Neurospora crassa NCU06251 (KH domain RNA-binding protein)

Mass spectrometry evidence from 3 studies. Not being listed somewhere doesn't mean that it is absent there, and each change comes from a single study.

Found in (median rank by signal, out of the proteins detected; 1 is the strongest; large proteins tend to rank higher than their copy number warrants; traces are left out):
* conidia [no. 350 of 3600 (1 study)]
* cultured cells [no. 370 of 3200 (2 studies, 330 to 400)]
* mycelium [no. 520 of 3600 (1 study)]